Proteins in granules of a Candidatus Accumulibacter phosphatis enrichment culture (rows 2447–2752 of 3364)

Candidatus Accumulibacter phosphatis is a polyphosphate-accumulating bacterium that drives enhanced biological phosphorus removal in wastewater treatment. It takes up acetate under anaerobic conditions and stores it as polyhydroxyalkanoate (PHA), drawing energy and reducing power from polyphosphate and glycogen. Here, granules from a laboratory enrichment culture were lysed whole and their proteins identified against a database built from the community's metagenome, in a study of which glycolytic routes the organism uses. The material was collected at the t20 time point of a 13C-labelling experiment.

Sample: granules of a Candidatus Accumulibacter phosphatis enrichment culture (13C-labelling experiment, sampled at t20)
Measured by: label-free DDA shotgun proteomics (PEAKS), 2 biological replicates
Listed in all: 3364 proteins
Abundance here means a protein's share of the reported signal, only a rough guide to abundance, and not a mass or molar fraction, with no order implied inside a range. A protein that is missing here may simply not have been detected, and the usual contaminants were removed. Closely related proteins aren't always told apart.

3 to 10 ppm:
EANHIALB_00064 – Bifunctional protein GlmU
EANHIALB_00124 – Acyl-CoA dehydrogenase
EANHIALB_00246 – Methionine synthase
EANHIALB_00261 – Uroporphyrinogen decarboxylase
EANHIALB_00289 – Membrane protein insertase YidC
EANHIALB_00316 – Ferredoxin-type protein NapG
EANHIALB_00351 – hypothetical protein
EANHIALB_00359 – hypothetical protein
EANHIALB_00385 – Beta-hexosaminidase
EANHIALB_00413 – Long-chain-fatty-acid--CoA ligase
EANHIALB_00437 – C4-dicarboxylate-binding periplasmic protein DctP
EANHIALB_00458 – Putative low molecular weight protein-tyrosine-phosphatase
EANHIALB_00474 – Peroxiredoxin Bcp
EANHIALB_00477 – Bacteriohemerythrin
EANHIALB_00507 – 3-oxoacyl-[acyl-carrier-protein] synthase 3 protein 2
EANHIALB_00520 – Catalase-related peroxidase
EANHIALB_00534 – Energy-dependent translational throttle protein EttA
EANHIALB_00561 – Poly(3-hydroxyalkanoate) polymerase subunit PhaC
EANHIALB_00566 – Outer membrane protein assembly factor BamD
EANHIALB_00600 – Histidinol-phosphate aminotransferase
EANHIALB_00677 – hypothetical protein
EANHIALB_00768 – Deoxyguanosinetriphosphate triphosphohydrolase-like protein
EANHIALB_00986 – D-3-phosphoglycerate dehydrogenase
EANHIALB_01118 – UDP-N-acetylmuramoylalanine--D-glutamate ligase
EANHIALB_01137 – 6 7-dimethyl-8-ribityllumazine synthase
EANHIALB_01164 – putative protein
EANHIALB_01213 – Type 3 secretion system secretin
EANHIALB_01215 – Transcriptional regulatory protein ZraR
EANHIALB_01254 – hypothetical protein
EANHIALB_01414 – Beta-barrel assembly-enhancing protease
EANHIALB_01447 – Orotidine 5'-phosphate decarboxylase
EANHIALB_01503 – Fumarate hydratase class I aerobic
EANHIALB_01653 – Ribosomal protein S12 methylthiotransferase RimO
EANHIALB_01687 – ATP-dependent Clp protease proteolytic subunit
EANHIALB_01725 – Acyl carrier protein
EANHIALB_01726 – 3-oxoacyl-[acyl-carrier-protein] synthase 2
EANHIALB_01782 – 1-(5-phosphoribosyl)-5-[(5-phosphoribosylamino)methylideneamino] imidazole-4-carboxamide isomerase
EANHIALB_01872 – hypothetical protein
EANHIALB_01942 – putative chromosome-partitioning protein ParB
EANHIALB_02065 – Leucine-responsive regulatory protein
EANHIALB_02088 – hypothetical protein
EANHIALB_02197 – hypothetical protein
EANHIALB_02337 – hypothetical protein
EANHIALB_02481 – Leucine-responsive regulatory protein
EANHIALB_02534 – hypothetical protein
EANHIALB_02537 – SsrA-binding protein
EANHIALB_02554 – hypothetical protein
EANHIALB_02602 – Oligoribonuclease
EANHIALB_02668 – hypothetical protein
EANHIALB_02678 – Octaprenyl diphosphate synthase
EANHIALB_02822 – hypothetical protein
EANHIALB_02899 – UDP-N-acetylglucosamine 4-epimerase
EANHIALB_03116 – hypothetical protein
EANHIALB_03167 – Dihydroxy-acid dehydratase
EANHIALB_03248 – Bifunctional purine biosynthesis protein PurH
EANHIALB_03438 – hypothetical protein
EANHIALB_03442 – Cytosol aminopeptidase
EANHIALB_03491 – hypothetical protein
EANHIALB_03556 – hypothetical protein
EANHIALB_03574 – DNA gyrase subunit B
EANHIALB_03600 – ATP synthase epsilon chain
EANHIALB_03628 – Oligopeptidase A
EANHIALB_03746 – 2 3-bisphosphoglycerate-independent phosphoglycerate mutase
EANHIALB_03761 – hypothetical protein
EANHIALB_04035 – UDP-N-acetylglucosamine 4-epimerase
EANHIALB_04054 – Putative alkyl/aryl-sulfatase YjcS
EANHIALB_04102 – DNA polymerase I
EANHIALB_04228 – Protein/nucleic acid deglycase 2
EANHIALB_04358 – hypothetical protein
EANHIALB_04367 – Ion-translocating oxidoreductase complex subunit C
EANHIALB_04427 – Enolase
EANHIALB_04434 – Long-chain-fatty-acid--CoA ligase
EANHIALB_04481 – NAD(P)H-quinone oxidoreductase subunit J chloroplastic
EANHIALB_04487 – Phosphoglucosamine mutase
EANHIALB_04664 – hypothetical protein
EANHIALB_04693 – hypothetical protein
EANHIALB_04705 – Peptide chain release factor 3
EANHIALB_04707 – putative cyclic di-GMP phosphodiesterase
EANHIALB_04750 – Twitching mobility protein
EANHIALB_04846 – hypothetical protein
EANHIALB_04905 – Iron(3+)-hydroxamate import ATP-binding protein FhuC
EANHIALB_04914 – Periplasmic nitrate reductase electron transfer subunit
EANHIALB_04920 – putative glycosyltransferase YkoT
EANHIALB_04965 – Beta-ketoadipyl-CoA thiolase
EANHIALB_05012 – 50S ribosomal protein L14
EANHIALB_05016 – hypothetical protein
EANHIALB_05030 – 50S ribosomal protein L7/L12
EANHIALB_05076 – Chemotaxis protein CheA
EANHIALB_05096 – hypothetical protein
EANHIALB_05146 – Deoxyguanosinetriphosphate triphosphohydrolase-like protein
EANHIALB_05165 – Bifunctional ligase/repressor BirA
EANHIALB_05174 – putative FAD-linked oxidoreductase
EANHIALB_05260 – Cyclic di-GMP phosphodiesterase response regulator RpfG
EANHIALB_05284 – hypothetical protein
EANHIALB_05587 – 5 10-methylenetetrahydrofolate reductase
EANHIALB_05623 – hypothetical protein
EANHIALB_05744 – Glycogen operon protein GlgX
EANHIALB_05829 – hypothetical protein
EANHIALB_05929 – Cell shape-determining protein MreC
EANHIALB_05959 – hypothetical protein
EANHIALB_06188 – Dihydroorotase
EANHIALB_06301 – hypothetical protein
EANHIALB_06406 – Quinone oxidoreductase 1
EANHIALB_06505 – Peptide methionine sulfoxide reductase MsrA
EANHIALB_06518 – hypothetical protein
EANHIALB_06520 – ATP-dependent Clp protease ATP-binding subunit ClpA
EANHIALB_06524 – Beta-barrel assembly-enhancing protease
EANHIALB_06542 – Ribulose-phosphate 3-epimerase
EANHIALB_06561 – dITP/XTP pyrophosphatase
EANHIALB_06565 – hypothetical protein
EANHIALB_06570 – DNA-directed RNA polymerase subunit omega
EANHIALB_06578 – Translation initiation factor IF-1
EANHIALB_06582 – 6 7-dimethyl-8-ribityllumazine synthase
EANHIALB_06723 – 6-phosphogluconate dehydrogenase NAD(+)-dependent decarboxylating
EANHIALB_07012 – putative GST-like protein YibF
EANHIALB_07013 – Adenylosuccinate lyase
EANHIALB_07024 – NADH-dependent phenylglyoxylate dehydrogenase subunit gamma
EANHIALB_07040 – hypothetical protein
EANHIALB_07042 – Cation efflux system protein CusB
EANHIALB_07056 – Neopullulanase
EANHIALB_07065 – GTP cyclohydrolase 1 type 2
EANHIALB_07080 – Murein hydrolase activator NlpD
EANHIALB_07242 – Acetyl-CoA:oxalate CoA-transferase
EANHIALB_07621 – putative nicotinate-nucleotide adenylyltransferase
EANHIALB_07665 – hypothetical protein
EANHIALB_07668 – Argininosuccinate synthase
EANHIALB_07799 – Cyanophycin synthetase
EANHIALB_08094 – hypothetical protein
EANHIALB_08099 – RNA polymerase-associated protein RapA
EANHIALB_08146 – hypothetical protein
EANHIALB_08291 – hypothetical protein
EANHIALB_08317 – Recombination-associated protein RdgC
EANHIALB_08330 – 2 3 4 5-tetrahydropyridine-2 6-dicarboxylate N-acetyltransferase
EANHIALB_08335 – hypothetical protein
EANHIALB_08953 – hypothetical protein
EANHIALB_08958 – UDP-glucose 4-epimerase
EANHIALB_09196 – hypothetical protein
EANHIALB_09500 – hypothetical protein
EANHIALB_09771 – Phosphoribosylformylglycinamidine cyclo-ligase
EANHIALB_09856 – hypothetical protein
EANHIALB_09883 – Alanine racemase catabolic
EANHIALB_09886 – Indole-3-pyruvate decarboxylase
EANHIALB_10005 – hypothetical protein
EANHIALB_10381 – Phosphoribosyl-ATP pyrophosphatase
EANHIALB_10387 – Aldehyde dehydrogenase thermostable
EANHIALB_10442 – LPS-assembly protein LptD
EANHIALB_10451 – Phosphoribosylamine--glycine ligase
EANHIALB_10465 – putative enoyl-CoA hydratase echA8
EANHIALB_10675 – hypothetical protein
EANHIALB_107917 – 30S ribosomal protein S3
EANHIALB_10823 – hypothetical protein
EANHIALB_10832 – hypothetical protein
EANHIALB_11018 – Cell division protein ZipA
EANHIALB_11025 – Methionine aminopeptidase
EANHIALB_11070 – hypothetical protein
EANHIALB_11079 – Sensor histidine kinase RcsC
EANHIALB_11107 – Peroxiredoxin
EANHIALB_11593 – Glutamate/aspartate import solute-binding protein
EANHIALB_11708 – hypothetical protein
EANHIALB_11709 – Na(+)-translocating NADH-quinone reductase subunit F
EANHIALB_12019 – Protease HtpX
EANHIALB_12025 – Regulatory protein AtoC
EANHIALB_12244 – Histone deacetylase-like amidohydrolase
EANHIALB_12305 – Cytochrome c oxidase subunit 2
EANHIALB_12443 – CRP-like cAMP-activated global transcriptional regulator
EANHIALB_12449 – hypothetical protein
EANHIALB_12560 – DNA-directed RNA polymerase subunit beta
EANHIALB_12727 – hypothetical protein
EANHIALB_12728 – hypothetical protein
EANHIALB_13356 – hypothetical protein
EANHIALB_13445 – Peptidoglycan-associated lipoprotein
EANHIALB_13687 – Fructose-bisphosphate aldolase class 2
EANHIALB_138373 – Phosphoenolpyruvate carboxykinase
EANHIALB_13973 – Nitrous-oxide reductase
EANHIALB_13987 – Protein hcp1
EANHIALB_140524 – Elongation factor Tu
EANHIALB_14232 – High-affinity branched-chain amino acid transport ATP-binding protein LivF
EANHIALB_14236 – hypothetical protein
EANHIALB_14249 – hypothetical protein
EANHIALB_14252 – hypothetical protein
EANHIALB_14308 – Adenosylmethionine-8-amino-7-oxononanoate aminotransferase
EANHIALB_14646 – hypothetical protein
EANHIALB_15026 – 30S ribosomal protein S3
EANHIALB_15100 – 3-phosphoshikimate 1-carboxyvinyltransferase
EANHIALB_15106 – hypothetical protein
EANHIALB_15146 – Quinone oxidoreductase 2
EANHIALB_15363 – Chaperone protein DnaK
EANHIALB_15372 – Response regulator PleD
EANHIALB_15376 – Thiamine-phosphate synthase
EANHIALB_15425 – Cyclohex-1-ene-1-carbonyl-CoA dehydrogenase
EANHIALB_15677 – Short-chain-enoyl-CoA hydratase
EANHIALB_15701 – Acetolactate synthase isozyme 3 large subunit
EANHIALB_15971 – Regulator of RpoS
EANHIALB_16107 – Carbonic anhydrase 1
EANHIALB_16353 – Low specificity L-threonine aldolase
EANHIALB_16474 – TonB-dependent receptor P3
EANHIALB_16516 – ATP-dependent zinc metalloprotease FtsH
EANHIALB_17244 – hypothetical protein
EANHIALB_17440 – 4-alpha-glucanotransferase
EANHIALB_17546 – hypothetical protein
EANHIALB_17846 – CTP synthase
EANHIALB_17938 – Protein YrdA
EANHIALB_18047 – D-alanine aminotransferase
EANHIALB_18166 – hypothetical protein
EANHIALB_18367 – 30S ribosomal protein S14
EANHIALB_18792 – hypothetical protein
EANHIALB_18987 – hypothetical protein
EANHIALB_19117 – hypothetical protein
EANHIALB_19375 – Copper-sensing transcriptional repressor CsoR
EANHIALB_19508 – Inorganic pyrophosphatase
EANHIALB_19613 – hypothetical protein
EANHIALB_19721 – GMP synthase [glutamine-hydrolyzing]
EANHIALB_19870 – GDP-L-fucose synthase
EANHIALB_19874 – UDP-4-amino-4 6-dideoxy-N-acetyl-beta-L-altrosamine transaminase
EANHIALB_19876 – UDP-2 4-diacetamido-2 4 6-trideoxy-beta-L-altropyranose hydrolase
EANHIALB_19948 – hypothetical protein
EANHIALB_19970 – Ferredoxin-dependent glutamate synthase 1
EANHIALB_20444 – Dihydroorotase
EANHIALB_21248 – hypothetical protein
EANHIALB_21788 – hypothetical protein
EANHIALB_22140 – Phosphoglycolate phosphatase plasmid
EANHIALB_22144 – Fatty acid oxidation complex subunit alpha
EANHIALB_22203 – hypothetical protein
EANHIALB_22492 – hypothetical protein
EANHIALB_22558 – hypothetical protein
EANHIALB_22586 – NADP-dependent malic enzyme
EANHIALB_22732 – Glutathione S-transferase
EANHIALB_22817 – hypothetical protein
EANHIALB_22905 – TonB-dependent receptor P3
EANHIALB_22913 – Protein hcp1
EANHIALB_23051 – hypothetical protein
EANHIALB_23095 – 30S ribosomal protein S9
EANHIALB_23484 – Succinyl-CoA--L-malate CoA-transferase beta subunit
EANHIALB_24416 – hypothetical protein
EANHIALB_24656 – hypothetical protein
EANHIALB_25234 – Leucine--tRNA ligase
EANHIALB_26205 – Inositol 2-dehydrogenase/D-chiro-inositol 3-dehydrogenase
EANHIALB_27281 – hypothetical protein
EANHIALB_27337 – DNA-binding protein HU-beta
EANHIALB_27418 – hypothetical protein
EANHIALB_28059 – 4-hydroxy-tetrahydrodipicolinate synthase
EANHIALB_29687 – Hydrogenase-2 large chain
EANHIALB_30221 – Protein YrdA
EANHIALB_30855 – Dihydroorotase
EANHIALB_31160 – Glutamate/aspartate import solute-binding protein
EANHIALB_31649 – Alanine dehydrogenase
EANHIALB_31735 – hypothetical protein
EANHIALB_32780 – Transcription antitermination protein RfaH
EANHIALB_33414 – hypothetical protein
EANHIALB_34240 – TonB-dependent receptor SusC
EANHIALB_34480 – Beta sliding clamp
EANHIALB_34728 – Electron transfer flavoprotein subunit alpha
EANHIALB_34755 – L-threonine 3-dehydrogenase
EANHIALB_35182 – hypothetical protein
EANHIALB_35829 – Methylmalonyl-CoA carboxyltransferase 12S subunit
EANHIALB_36043 – hypothetical protein
EANHIALB_36423 – hypothetical protein
EANHIALB_36728 – Pyruvate phosphate dikinase
EANHIALB_37050 – N-ethylmaleimide reductase
EANHIALB_37486 – NAD-specific glutamate dehydrogenase
EANHIALB_37777 – S-formylglutathione hydrolase YeiG
EANHIALB_37895 – Nitrogen regulatory protein P-II
EANHIALB_39204 – Alkyl hydroperoxide reductase C
EANHIALB_39522 – hypothetical protein
EANHIALB_39841 – hypothetical protein
EANHIALB_40270 – Polyketide biosynthesis malonyl CoA-acyl carrier protein transacylase BaeC
EANHIALB_41117 – hypothetical protein
EANHIALB_43769 – Elongation factor Tu
EANHIALB_43792 – Acrylyl-CoA reductase AcuI
EANHIALB_44016 – hypothetical protein
EANHIALB_44799 – Pyridoxal 5'-phosphate synthase subunit PdxS
EANHIALB_45244 – Putative anti-sigma factor antagonist BtrV
EANHIALB_48414 – High-affinity branched-chain amino acid transport ATP-binding protein LivF
EANHIALB_49685 – Pyruvate phosphate dikinase
EANHIALB_51494 – Polyribonucleotide nucleotidyltransferase
EANHIALB_51686 – Flavohemoprotein
EANHIALB_52180 – Acetyl-CoA:oxalate CoA-transferase
EANHIALB_52815 – DNA-binding protein HU
EANHIALB_53723 – 2 3 4 5-tetrahydropyridine-2 6-dicarboxylate N-succinyltransferase
EANHIALB_55925 – Peptidoglycan-associated lipoprotein
EANHIALB_57638 – hypothetical protein
EANHIALB_59531 – hypothetical protein
EANHIALB_60040 – Nitrogen regulatory protein P-II
EANHIALB_66283 – Elongation factor Tu
EANHIALB_69496 – Succinate dehydrogenase iron-sulfur subunit
EANHIALB_71983 – Enolase
EANHIALB_71985 – Enolase
EANHIALB_75801 – Acetyl-coenzyme A synthetase
EANHIALB_75870 – Phosphoglucosamine mutase
EANHIALB_82162 – Efflux pump membrane transporter BepE
EANHIALB_83688 – hypothetical protein
EANHIALB_83924 – hypothetical protein
EANHIALB_97712 – hypothetical protein

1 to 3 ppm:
EANHIALB_01465 – Cell division protein FtsZ
EANHIALB_02833 – O-succinylhomoserine sulfhydrylase
EANHIALB_03471 – Histidinol dehydrogenase
EANHIALB_06770 – Citrate synthase
EANHIALB_07477 – Cysteine--tRNA ligase
EANHIALB_08113 – hypothetical protein
EANHIALB_09513 – hypothetical protein
EANHIALB_11084 – Aspartate carbamoyltransferase
EANHIALB_13236 – hypothetical protein
EANHIALB_13835 – hypothetical protein
EANHIALB_15312 – hypothetical protein
EANHIALB_31643 – Alanine--tRNA ligase
EANHIALB_35354 – hypothetical protein